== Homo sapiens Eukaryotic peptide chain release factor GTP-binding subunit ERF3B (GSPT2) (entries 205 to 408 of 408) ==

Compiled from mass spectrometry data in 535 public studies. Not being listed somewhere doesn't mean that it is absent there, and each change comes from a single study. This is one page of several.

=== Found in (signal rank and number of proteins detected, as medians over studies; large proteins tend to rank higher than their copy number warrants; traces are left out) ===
• Calu-3 cells; rank 3300 of 7400 (2 studies, 1500 to 5100)
• dermal fibroblasts; rank 3000 of 6200 (4 studies, 2600 to 3800)
• low-grade serous ovarian carcinoma cell lines; rank 2800 of 5500 (1 study)
• IGROV1 cells; rank 2700 of 5200 (1 study)
• SU.86.86 cells; rank 3400 of 7900 (1 study)
• MRC-5 cells (Homo sapiens with Simian adenovirus Y25 with Severe acute respiratory syndrome coronavirus 2); rank 2900 of 5900 (1 study)
• foreskin fibroblasts; rank 2600 of 4800 (1 study)
• MDA-MB-231 cells; rank 2700 of 4900 (14 studies, middle half 1700 to 4000)
• A375 cells; rank 3100 of 6400 (8 studies, middle half 1600 to 3500)
• skin fibroblasts; rank 2700 of 5000 (4 studies, 1800 to 5000)
• Ewing sarcoma xenograft tumors (Homo sapiens with Mus musculus); rank 2900 of 5600 (1 study)
• Merkel cell carcinoma xenograft tumor (Homo sapiens with Mus musculus); rank 4000 of 11000 (1 study)
• coronary artery endothelial cells; rank 2700 of 4800 (2 studies, 2500 to 2900)
• mesenchymal stem cells; rank 3200 of 6900 (2 studies, 1900 to 4600)
• QBI-293 cells; rank 3300 of 7000 (1 study)
• bone marrow plasma cells; rank 2600 of 4400 (2 studies, 1400 to 3800)
• AsPC-1 cells; rank 3200 of 6700 (1 study)
• KM12 cells; rank 3200 of 6700 (1 study)
• CD4+ T cells; rank 3500 of 7700 (3 studies, 1700 to 4200)
• osteosarcoma cells; rank 3300 of 7100 (1 study)
• cardiac organoids; rank 2900 of 5200 (2 studies, 1900 to 3800)
• LX-2 cells; rank 3400 of 7300 (2 studies, 1900 to 4900)
• sperm; rank 2800 of 5000 (4 studies, 680 to 3500)
• THP-1 cells; rank 3100 of 6200 (6 studies, 1600 to 4100)
• SUM159PT cells; rank 3200 of 6400 (2 studies, 2100 to 4300)
• A549-ACE2 cells; rank 3200 of 6300 (1 study)
• MRC-5 cells; rank 3100 of 5900 (1 study)
• Ramos cells; rank 3000 of 5500 (4 studies, 780 to 3500)
• KURAMOCHI cells; rank 2900 of 5100 (1 study)
• SNU-387 cells; rank 3300 of 6300 (2 studies, 2800 to 3700)
• medulloblastoma; rank 3600 of 7700 (2 studies, 3500 to 3700)
• medulloblastoma tumor; rank 3700 of 8300 (1 study)
• Caco-2 cells (Homo sapiens with Severe acute respiratory syndrome coronavirus 2); rank 2900 of 4900 (1 study)
• glioblastoma cells; rank 3500 of 7200 (3 studies, 2500 to 4800)
• CHME3 cells; rank 2500 of 3800 (1 study)
• interventricular septum; rank 3100 of 5400 (1 study)
• RKO cells; rank 3200 of 5600 (6 studies, 1000 to 3900)
• choroid plexus organoids; rank 3400 of 6300 (1 study)
• colon organoids; rank 3100 of 5400 (2 studies, 1300 to 5000)
• fibroblasts; rank 3200 of 5700 (4 studies, 1700 to 4400)
• diffuse intrinsic pontine glioma cells; rank 2800 of 4100 (1 study)
• LS180 cells; rank 4500 of 11000 (1 study)
• NT2-D1 cells; rank 3000 of 4800 (1 study)
• MUTZ-3 cells; rank 2800 of 4200 (1 study)
• A673 cells; rank 3300 of 5900 (2 studies, 2900 to 3800)
• neural progenitor cells; rank 3700 of 7300 (3 studies, 1300 to 3800)
• hESC-derived organoids; rank 3800 of 7200 (1 study)
• NIH:OVCAR-3 cells; rank 3100 of 4900 (1 study)
• dermal lymphatic endothelial cells; rank 3100 of 4600 (1 study)
• EA.hy926 cells; rank 4000 of 7900 (2 studies, 2500 to 5500)
• HL-60 cells; rank 3400 of 5600 (2 studies, 3300 to 3500)
• prefrontal cortex; rank 4200 of 8500 (1 study)
• SK-OV-3 cells; rank 3200 of 4900 (1 study)
• glioma stem cells; rank 4200 of 8500 (2 studies, 3400 to 5000)
• NCI-H929 cells; rank 4200 of 8500 (1 study)
• ERα-CALUX cells; rank 3100 of 4700 (1 study)
• OVSAHO cells; rank 3200 of 5000 (1 study)
• pancreatic islets; rank 3500 of 5800 (2 studies, 3100 to 3900)
• HCT-15 cells; rank 3500 of 5900 (2 studies, 3100 to 3900)
• cerebral cortex; rank 3600 of 6200 (2 studies, 3500 to 3800)
• pancreas; rank 3700 of 6400 (3 studies, 2400 to 3800)
• double-positive cells; rank 3500 of 5800 (1 study)
• HFFF-TERT fibroblasts (Homo sapiens with Human betaherpesvirus 5); rank 4100 of 7800 (1 study)
• iPSC-derived cardiac cells; rank 3900 of 6800 (1 study)
• exocrine pancreas; rank 3600 of 5800 (2 studies, 3100 to 4100)
• HFFF2 cells (Homo sapiens with Human betaherpesvirus 5); rank 3900 of 6800 (1 study)
• A549-hACE2 cells; rank 3900 of 6700 (1 study)
• lentoid bodies; rank 4400 of 8700 (1 study)
• LPS141 cells; rank 3900 of 6600 (1 study)
• A549-hACE2 cells (Homo sapiens with Severe acute respiratory syndrome coronavirus 2); rank 3900 of 6700 (1 study)
• neurons; rank 3600 of 5800 (1 study)
• HFFF2 cells; rank 3900 of 6700 (1 study)
• placenta barrier model; rank 4000 of 7000 (1 study)
• SNU-423 cells; rank 3900 of 6600 (1 study)
• BJ-5ta cells; rank 3900 of 6400 (1 study)
• iPSC-derived retinal pigment epithelium; rank 4200 of 7600 (1 study)
• HaCaT cells (Homo sapiens with Human alphaherpesvirus 1); rank 3700 of 5800 (1 study)
• OV231 cells; rank 4200 of 7200 (1 study)
• GAMG cells; rank 4100 of 7000 (2 studies, 4000 to 4300)
• A549 cells (Homo sapiens with Simian adenovirus Y25 with Severe acute respiratory syndrome coronavirus 2); rank 4000 of 6400 (1 study)
• PSN1 cells; rank 4700 of 8900 (1 study)
• mobilized peripheral blood CD34+ cells; rank 4600 of 8300 (1 study)
• CD34+ hematopoietic stem/progenitor cells; rank 4200 of 7000 (1 study)
• SNU-C5 cells (Homo sapiens with Escherichia coli); rank 4800 of 9100 (1 study)
• LM2 cells; rank 4400 of 7400 (1 study)
• THP-1 macrophages (Homo sapiens with Vaccinia virus); rank 4400 of 7200 (1 study)
• liver metastasis; rank 4500 of 7000 (1 study)
• intestinal organoid monolayers (Homo sapiens with microbial community); rank 4300 of 6300 (1 study)
• pericytes (Homo sapiens with Severe acute respiratory syndrome coronavirus 2); rank 4300 of 6500 (1 study)
• pericytes; rank 4400 of 6500 (1 study)
• SNU-C5 cells; rank 4800 of 8000 (1 study)
• pericytes (Homo sapiens with Human immunodeficiency virus 1 with Severe acute respiratory syndrome coronavirus 2); rank 4400 of 6500 (1 study)
• PEO1 cells; rank 4400 of 6300 (1 study)
• metastatic pancreatic ductal adenocarcinoma tumor; rank 4700 of 7000 (1 study)
• K029A cells; rank 4600 of 6600 (1 study)
• LNCaP AI cells; rank 4700 of 6700 (1 study)
• WM239A cells; rank 4900 of 7200 (1 study)
• renal proximal tubular epithelial cells (Homo sapiens with BK polyomavirus); rank 5000 of 7500 (1 study)
• retinal pigment epithelium; rank 4900 of 7100 (1 study)
• OCI-Ly1 cells; rank 5300 of 7900 (1 study)
• SW1463 cells; rank 5500 of 8600 (1 study)
• urothelial cells; rank 5200 of 7500 (1 study)
• urothelial cells (Homo sapiens with BK polyomavirus); rank 5200 of 7500 (1 study)
• renal proximal tubular epithelial cells; rank 5200 of 7500 (1 study)
• LS1034 cells; rank 5400 of 7900 (1 study)
• gastric cancer cell lines; rank 5200 of 7500 (1 study)
• leukemic stem/progenitor cells; rank 5500 of 7800 (1 study)
• cultured cancer cells; rank 5700 of 8300 (1 study)
• JJN-3 cells; rank 5800 of 8400 (1 study)

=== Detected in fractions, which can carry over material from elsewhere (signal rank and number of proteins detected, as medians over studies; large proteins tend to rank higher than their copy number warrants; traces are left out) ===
• naive pluripotent stem cells, chromatin; rank 630 of 5600 (1 study)
• MIA PaCa-2 cells, soluble fraction; rank 420 of 2000 (1 study)
• BLaER1 cells, chromatin; rank 870 of 4800 (1 study)
• blood plasma, depleted of abundant proteins; rank 610 of 2200 (1 study)
• HEK293 cells, soluble fraction; rank 900 of 4300 (1 study)
• HEK293F cells, cytoplasm; rank 1000 of 5700 (1 study)
• bronchial epithelial cells, mucus; rank 910 of 4000 (1 study)
• nasal epithelial cells, mucus; rank 1100 of 4000 (1 study)
• foreskin fibroblasts, cytoplasm; rank 1400 of 5900 (1 study)

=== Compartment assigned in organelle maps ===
• cytosol; U2OS cells, NCI-H2009 cells, iNeurons, A549 cells

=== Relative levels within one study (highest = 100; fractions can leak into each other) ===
• bone cancer cell lines 100, soft tissue cancer cell lines 92, autonomic ganglia cancer cell lines 84, haematopoietic and lymphoid cancer cell lines 66, down to endometrium cancer cell lines 8
• embryonic stem cells 100, embryoid bodies 77, foreskin fibroblasts 56
• embryonic stem cells 100, embryoid bodies 80, foreskin fibroblasts 35
• A375 cells 100, G-361 cells 79, RPMI-7951 cells 69, SH-4 cells 68, down to SK-MEL-1 cells 45
• 697 cells 100, REH cells 99, HPB-ALL cells 88, COG-LL-402h cells 85, down to MOLT-16 cells 34
• TT cells 100, COR-L24 cells 60, KYSE-270 cells 37, SU.86.86 cells 32
• SK-N-AS cells 100, Jurkat cells 66, CAL-33 cells 54, HEK293T cells 14
• U2OS cells 100, RPE1 cells 53, HEK293T cells 7, HCT116 cells 2
• PLC/PRF/5 cells 100, HuH-6 cells 79, HLF cells 78, HepG2 cells 76, down to PH5CH hepatocytes 39
• HPAC cells 100, PANC-1 cells 84, MIA PaCa-2 cells 69, Panc 10.05 cells 47, down to AsPC-1 cells 19
• PLC/PRF/5 cells 100, Huh-6 cells 79, HLF cells 78, HepG2 cells 76, down to PH5CH-LTm cells 17
• ES-2 cells 100, A2780 cells 98, JHOC-5 cells 80, IGROV1 cells 67, down to CaOV3 cells 13
• fractions of neural stem cells: cytosol 100, whole 83, nucleus 45

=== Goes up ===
• NS1 G184R vs NS1 G184 virus (F103/M106 background), in human A549 cells: 1.6x (n=6)
• 4 Gy ionizing radiation vs unirradiated, both PRDX6 knockdown, in human A549 lung carcinoma cells: 1.8x (n=3)
• SARS-CoV-2 infection (24 h) vs mock, in human Calu-3 cells: 1.7x (n=3)
• 5 µM FRB56 vs untreated, in patient-derived GNS166 glioma stem cells cultured as adherent neural stem cell cultures: 1.5x (n=4)
• MRPS31 knockout vs wild type, in human HEK293 cells: 1.9x (n=4)
• ATP5MG-tFT vs ILE-Deg-tFT expression, in human HEK293 Flp-In T-REx cells: quantified only in ATP5MG-tFT (n=4)
• HBO1 overexpression vs empty vector, in human HEK293T cells: quantified only in HBO1 overexpression (n=3)
• chronic BRAF-inhibitor resistant vs parental, both DMSO-treated, in human K029A melanoma cells: 4.3x (n=3)
• ATP6V1E1 knockdown vs non-targeting control, in lysosomes isolated by Lyso-IP from human K562 CRISPRi cells (total lysosomal extract): 1.5x (n=3)
• differentiation day 4 (96 h) vs proliferating myoblasts (day -1), in immortalized human KM155C25 skeletal muscle satellite cells: 1.4x (n=3)
• hepatocellular carcinoma tumor vs adjacent non-tumor tissue, in liver tissue from patients with hepatocellular carcinoma: 2x (n=124)
• IGF1 supplementation vs none, day 3 of differentiation, in primary human myotubes differentiated in culture from skeletal muscle myoblasts in serum-free medium: 1.6x (n=4)
• day 10 vs day 1 of differentiation, without IGF1, in primary human myotubes differentiated in culture from skeletal muscle myoblasts in serum-free medium: 3.4x (n=4)
• day 10 vs day 1 of differentiation, with IGF1, in primary human myotubes differentiated in culture from skeletal muscle myoblasts in serum-free medium: 4.8x (n=4)
• cisplatin-induced drug-resistant cells vs parental, in single human PC3 prostate cancer cells: 1.9x (n=72)
• β-boswellic acid (50 µM, 48 h) vs untreated, in human PC-3 prostate cancer cells: 1.6x (n=3)
• H2O2 (60 min) vs untreated, in chromatin fraction of human U2OS cells: 1.6x (n=4)
• reconditioning with whole blood vs decellularized, in tissue-engineered human veins: 1.7x (n=15)

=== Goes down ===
• 22Rv1 prostate cancer cells vs benign RWPE-1 cells, both in MEM, in human 22Rv1 prostate cancer cells vs human RWPE-1 benign prostate epithelial cells: 2.9x (n=3)
• cortical organoids (BrainPhys medium) vs undifferentiated iPSCs, in 10-week cortical organoids differentiated from human induced pluripotent stem cells vs human induced pluripotent stem cells (UCLiOO017-A-1 line): 2x (n=3)
• BI03058451 (1 µM, 24 h) vs DMSO, in human HEK293 cells: 3.9x (n=3)
• CC-885 (1 µM, 24 h) vs DMSO, in human HEK293 cells: 3.4x (n=3)
• MG132 vs DMSO in cysteine-free medium, in human HEK293T cells: 1.9x (n=4)
• HCMV infection (72 h) vs mock, in wild-type cells, in human HFF-1 foreskin fibroblasts: quantified only in WT mock 72h (n=4)
• MG132 (from 2 h after infection) vs no MG132, in vaccinia virus infection at 12 h, in human HFFF-TERT fibroblasts: 1.3x (n=3)
• narciclasine (24 h) vs DMSO, in human HMC3 microglial cells: 1.9x (n=3)
• induced hepatocytes vs iPSCs, both control, in induced hepatocytes differentiated from human iPSCs in culture vs human induced pluripotent stem cells: 1.7x (n=5)
• day 4 vs day 0 of neuronal differentiation, in H9 human embryonic stem cells differentiating into induced neurons by NGN2 induction: 1.4x (n=2)
• day 6 vs day 0 of neuronal differentiation, in H9 human embryonic stem cells differentiating into induced neurons by NGN2 induction: 1.6x (n=2)
• day 12 vs day 0 of neuronal differentiation, in H9 human embryonic stem cells differentiating into induced neurons by NGN2 induction: 1.4x (n=2)
• day 7 of neuronal differentiation vs undifferentiated iPSCs, in human KOLF2.1J iPSCs differentiated into neurons in culture: 2.4x (n=5)
• day 10 of neuronal differentiation vs undifferentiated iPSCs, in human KOLF2.1J iPSCs differentiated into neurons in culture: 1.8x (n=5)
• day 14 of neuronal differentiation vs undifferentiated iPSCs, in human KOLF2.1J iPSCs differentiated into neurons in culture: 1.7x (n=5)
• day 21 of neuronal differentiation vs undifferentiated iPSCs, in human KOLF2.1J iPSCs differentiated into neurons in culture: 1.7x (n=5)
• day 28 of neuronal differentiation vs undifferentiated iPSCs, in human KOLF2.1J iPSCs differentiated into neurons in culture: 1.8x (n=5)
• day 4 of differentiation vs day 0 iPSCs, in human Ff-I01 iPSCs differentiated into hepatocyte-like cells in 2D culture: 1.5x (n=2)
• day 7 of differentiation vs day 0 iPSCs, in human Ff-I01 iPSCs differentiated into hepatocyte-like cells in 2D culture: 2.3x (n=3)
• day 9 of differentiation vs day 0 iPSCs, in human Ff-I01 iPSCs differentiated into hepatocyte-like cells in 2D culture: 2.3x (n=3)
• day 11 of differentiation vs day 0 iPSCs, in human Ff-I01 iPSCs differentiated into hepatocyte-like cells in 2D culture: 2.8x (n=3); this study has 3 more such comparisons
• day 15 of differentiation vs day 0, wild type, in human LUHMES cells differentiated towards neurons in culture: 2x (n=3)
• A-83-01 vs no inhibitor, both with TGFb, in human LX2 hepatic stellate cells: 2.7x (n=3)
• E14 (1 µM, 18 h) vs DMSO, in human MM.1S multiple myeloma cells: 24x (n=4)
• retinoic acid in 10% FBS for 6 days vs undifferentiated, in human SH-SY5Y neuroblastoma cells: 1.7x (n=3)
• retinoic acid then retinoic acid plus TPA in 10% FBS for 6 days vs undifferentiated, in human SH-SY5Y neuroblastoma cells: 1.5x (n=3)
• retinoic acid in 3% FBS for 6 days vs undifferentiated, in human SH-SY5Y neuroblastoma cells: 1.8x (n=3)
• retinoic acid then retinoic acid plus TPA in 3% FBS for 6 days vs undifferentiated, in human SH-SY5Y neuroblastoma cells: 1.7x (n=3)
• DOT1L inhibitor plus EZH2 inhibitor vs DMSO, in human SU-DHL-6 diffuse large B cell lymphoma cells: 1.7x (n=4)
• 10 µM ALGERNON (72 h) vs untreated, in human U251 glioblastoma cells: 1.6x (n=3)

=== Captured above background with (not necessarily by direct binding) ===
• TurboID-SCAPER pull-down vs untagged cells, both with combretastatin A4, in streptavidin pull-downs of biotinylated proteins from human Flp-In T-REx HEK293 cells: 2.9x (n=2)
• AMP-Rlig1 pull-down vs bead control, menadione-treated cells, in pull-downs with recombinant AMP-Rlig1 from lysates of human HEK293 Rlig1-knockout cells vs pull-downs with beads alone from lysates of human HEK293 Rlig1-knockout cells: 6.7x (n=3)
• TurboID::SQSTM1 pull-down vs TurboID alone, in streptavidin pull-downs of biotinylated proteins from human HEK-293T cells transduced with lentiviral constructs: 2.5x (n=4)
• Kv1.3-TurboID fusion pull-down vs non-TurboID control pull-down, in streptavidin pull-downs of biotinylated proteins from human Jurkat T cells: quantified only in Kv1.3-TurboID (n=3)
• IFNAR2-TurboID vs Lyn11-GFP-TurboID, no IFN-α2, in streptavidin pull-downs of biotinylated proteins from human MRC-5/hTERT lung fibroblasts expressing TurboID fusions: 4.3x (n=3)
• IFNAR2-TurboID vs Lyn11-GFP-TurboID, both with IFN-α2 for 20 min, in streptavidin pull-downs of biotinylated proteins from human MRC-5/hTERT lung fibroblasts expressing TurboID fusions: 5.7x (n=3)
• G3BP1-APEX vs NES-APEX pull-down, both with QUMA-1 and arsenate stress, in streptavidin pull-downs of APEX-biotinylated proteins from tetracycline-induced human U2OS cells under sodium arsenate stress: 3.1x (n=4)

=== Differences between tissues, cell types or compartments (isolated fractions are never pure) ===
• nucleus vs cytosol, resting cells, in Homo sapiens CD4+ T cells: 3.6x lower (n=3)
• membrane/organelle fraction vs cytosol, resting cells, in Homo sapiens CD4+ T cells: 2.7x lower (n=3)
• foreskin fibroblasts vs H9 embryonic stem cells, in Homo sapiens: 1.7x lower (n=3)
• foreskin fibroblasts vs HS980 embryonic stem cells, in Homo sapiens: 2.9x lower (n=3)
• nuclear vs cytoplasmic fraction, mock-infected, in Homo sapiens foreskin fibroblasts: 8.1x lower (n=3)
• immortalized HCMEC/D3 cells vs primary HBMVEC, in Homo sapiens: 2x lower (n=3)
• nuclear fraction vs cytoplasmic fraction, in Homo sapiens HEK293F cells: quantified only in cytoplasm input (n=4)
• HepG2 cells vs PH5CH hepatocytes, in Homo sapiens: 1.9x higher (n=3)
• hiPS cells vs HEK293 cells, both carrying inducible KRAB-dCas9, in Homo sapiens: 9x higher (n=3)
• neurites vs somata, wild-type ZNF804A, in Homo sapiens iPSC-derived cortical neurons: 1.6x higher (n=5)
• nucleus vs whole cell input, in human neural stem cells: 1.8x lower (n=4)
• nucleus vs cytosol, in human neural stem cells: 2.2x lower (n=4)
• ductal organoids vs exocrine tissue, in Homo sapiens: 2.5x higher (n=2)
• PC3 vs 22RV1 cells, both vehicle controls in full medium, in Homo sapiens: 3.7x higher (n=2)

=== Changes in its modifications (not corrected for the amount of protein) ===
• S169 phosphorylation (Q8IYD1): vvDD-IL2 vaccinia virus infection vs mock, in human PANC-1 pancreatic carcinoma cells: 1.6x higher (n=4)
• S191 phosphorylation (Q8IYD1): 10% serum (10 min) vs untreated, in human cardiac myocytes (HCM) in culture: 1.7x higher (n=4)
• S191 phosphorylation (Q8IYD1): 10% serum (10 min) vs untreated, in human ML-1 cells: 2.4x higher (n=4)